Cricetulus griseus H671_1g3499 – Lamina-associated polypeptide 2, isoforms beta/delta/epsilon/gamma [A0A061INA9]

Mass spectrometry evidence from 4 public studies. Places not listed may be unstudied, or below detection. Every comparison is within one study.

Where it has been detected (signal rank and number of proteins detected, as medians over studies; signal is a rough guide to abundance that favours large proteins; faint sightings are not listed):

V79 cells	rank 81 of 2200 (1 study)
CHO-K1 cells	rank 210 of 820 (2 studies, 52 to 380)

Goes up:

CHO DP-12 cells in fed-batch suspension culture, day 6 | concentrated feed (hyperosmolality) vs control medium addition, day 6 | quantified only in feed day 6 (n=4)
CHO DP-12 cells in fed-batch suspension culture, day 8 | concentrated feed (hyperosmolality) vs control medium addition, day 8 | quantified only in feed day 8 (n=4)

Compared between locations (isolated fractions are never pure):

Cricetulus griseus CHO-K1 cells | small extracellular vesicles vs microvesicles, late death phase | quantified only in MV late death (n=2)
Cricetulus griseus CHO-K1 cells | small extracellular vesicles vs soluble host cell protein, late death phase | quantified only in HCP late death (n=2)